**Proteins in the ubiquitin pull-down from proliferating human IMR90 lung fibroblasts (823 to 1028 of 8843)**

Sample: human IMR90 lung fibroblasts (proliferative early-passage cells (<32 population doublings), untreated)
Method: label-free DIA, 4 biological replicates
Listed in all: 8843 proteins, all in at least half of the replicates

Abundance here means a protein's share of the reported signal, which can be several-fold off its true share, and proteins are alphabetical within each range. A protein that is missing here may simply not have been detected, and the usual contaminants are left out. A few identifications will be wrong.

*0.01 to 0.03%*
A0A1B0GVF1 (Uncharacterized protein); AAR2 [Q9Y312]; ACAT2 [Q9BWD1]; ACTL6A [O96019]; AFAP1 [Q8N556]; AHSA1 [O95433]; AIFM1 [O95831]; ALCAM [Q13740]; ALDH18A1 [P54886]; ANP32A [P39687]; AP1M1 [Q9BXS5]; AP2S1 [M0QYZ2]; ARL1 [P40616]; ARL6IP5 [O75915]; ARL8B [Q9NVJ2]; ARRDC1 [Q8N5I2]; ATAD3A [Q9NVI7]; ATP5F1C [P36542]; ATP5F1D [P30049]; ATP5PB [P24539]; ATP6V1A [P38606]; ATP6V1C1 [P21283]; ATXN2L [Q8WWM7].
BICD2 [Q8TD16]; BLVRB [P30043]; CAND1 [Q86VP6]; CAPRIN1 [Q14444]; CASP4 [P49662]; CCDC18 [Q5T9S5]; CDC16 [Q13042]; CDK1 [P06493]; CERS2 [Q96G23]; CFL2 [Q9Y281]; CHD1 [O14646]; CKB [P12277]; CLUH [O75153]; COL12A1 [Q99715]; COMMD4 [Q9H0A8]; COPE [O14579]; CRTAP [O75718]; CRYAB [P02511]; CSDE1 [O75534]; CTBP2 [P56545]; CTPS1 [P17812]; DARS1 [P14868]; DCTN2 [Q13561].
DDB1 [Q16531]; DDX1 [Q92499]; DDX17 [Q92841]; DDX50 [Q9BQ39]; DHX57 [Q6P158]; DIABLO [Q9NR28]; DLST [P36957]; E5RI56 (S-phase kinase-associated protein 1); ECPAS [Q5VYK3]; EIF1AX [P47813]; EIF2A [Q9BY44]; EIF3D [O15371]; EIF3G [O75821]; EIF3H [O15372]; EIF3I [Q13347]; EIF3K [Q9UBQ5]; EIF3M [Q7L2H7]; EIF4B [P23588]; EIF4E [P06730]; EIF5 [P55010]; EMD [P50402]; EMP3 [P54852]; ENO3 [P13929].
EPRS1 [P07814]; ERGIC1 [Q969X5]; ESD [P10768]; ESS2 [Q96DF8]; ETFA [P13804]; EXOSC6 [Q5RKV6]; FERMT2 [Q96AC1]; FLNB [O75369]; FTL [P02792]; GALNT2 [Q10471]; GBE1 [Q04446]; GCN1 [Q92616]; GET3 [O43681]; GFPT1 [Q06210]; GLUD1 [P00367]; GNA13 [Q14344]; GNG12 [Q9UBI6]; GOLGB1 [Q14789]; GPX8 [Q8TED1]; GSTM3 [P21266]; HADHA [P40939]; HADHB [P55084]; HARS1 [P12081].
HARS2 [P49590]; HDAC6 [Q9UBN7]; HDGF [P51858]; HK1 [P19367]; HNRNPUL2 [Q1KMD3]; HSPG2 [P98160]; IGF2BP3 [O00425]; IL17RA [Q96F46]; IPO4 [Q8TEX9]; KEAP1 [Q14145]; LIG3 [P49916]; LMAN1 [P49257]; LMAN2 [Q12907]; LMBRD2 [Q68DH5]; LOX [P28300]; MANF [P55145]; MAPK14 [Q16539]; MCM5 [P33992]; MMP14 [P50281]; MRPS33 [Q9Y291]; MSH6 [P52701]; MTCH2 [Q9Y6C9]; MXRA8 [Q9BRK3].
NAGK [Q9UJ70]; NCAPD2 [Q15021]; NCEH1 [Q6PIU2]; NSMCE3 [Q96MG7]; OLA1 [Q9NTK5]; OPTN [Q96CV9]; OTUB1 [Q96FW1]; PAPSS2 [O95340]; PARVA [Q9NVD7]; PDCD11 [Q14690]; PDCD6IP [Q8WUM4]; PDGFRA [P16234]; PEA15 [Q15121]; PEF1 [Q9UBV8]; PGM3 [O95394]; PGRMC1 [O00264]; PLOD1 [Q02809]; PNO1 [Q9NRX1]; PNPT1 [Q8TCS8]; POLA2 [Q14181]; POLE [Q07864]; POLR2E [P19388]; PPA1 [Q15181].
PPA2 [Q9H2U2]; PPIC [P45877]; PPP1CB [P62140]; PRKCA [P17252]; PRPF8 [Q6P2Q9]; PRPS1 [B1ALA9]; PSMA2 [P25787]; PSMC4 [P43686]; PSMC6 [P62333]; PSMD11 [O00231]; PSMD12 [O00232]; PSMD3 [O43242]; PSMD4 [Q5VWC4]; PSME3 [P61289]; QARS1 [P47897]; RAB18 [Q9NP72]; RAB6A [P20340]; RAD23B [P54727]; RAI14 [Q9P0K7]; RARS1 [P54136]; RCN1 [Q15293]; RDH11 [Q8TC12]; REEP5 [Q00765].
RNF20 [Q5VTR2]; RNF213 [Q63HN8]; ROCK1 [Q13464]; RPS27L [Q71UM5]; RPS29 [P62273]; RSU1 [Q15404]; RTCB [Q9Y3I0]; RTN3 [O95197]; SAP130 [Q9H0E3]; SCP2 [P22307]; SCRN1 [Q12765]; SDCBP [O00560]; SEC11A [P67812]; SEC13 [P55735]; SERPINE1 [P05121]; SH3GL1 [Q99961]; SLC16A3 [O15427]; SLC1A5 [Q15758]; SMARCA1 [P28370]; SMURF2 [Q9HAU4]; SPAG9 [O60271]; SPTAN1 [A0A0D9SGF6]; SRGAP2 [O75044].
STOM [P27105]; STOML2 [Q9UJZ1]; STX12 [Q86Y82]; SUPT6H [Q7KZ85]; TBCA [O75347]; TBCB [Q99426]; TECR [Q9NZ01]; TIA1 [P31483]; TMCO1 [Q9UM00]; TMEM33 [P57088]; TMPO [P42166]; TUBAL3 [A6NHL2]; TXNL1 [O43396]; U2AF1 [Q01081]; UBAP2L [Q14157]; UBE2I [P63279]; UHRF1 [Q96T88]; USO1 [O60763]; VASP [P50552]; WARS1 [P23381]; XPO5 [Q9HAV4]; YARS1 [P54577].